# EIF2B4, Eukaryotic translation initiation factor 2B subunit delta, Gallus gallus

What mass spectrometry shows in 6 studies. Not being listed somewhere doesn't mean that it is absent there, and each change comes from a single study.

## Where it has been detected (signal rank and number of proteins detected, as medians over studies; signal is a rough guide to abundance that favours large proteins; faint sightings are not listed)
• DT40 cells; #1300 of 4100 (1 study)
• chondrogenic micromass culture; #1700 of 5900 (1 study)
• brain; #2000 of 6300 (1 study)
• midbrain; #2000 of 5800 (1 study)
• bursa of Fabricius (Gallus gallus with Reticuloendotheliosis virus); #2200 of 5600 (1 study)
• liver; #2200 of 5300 (1 study)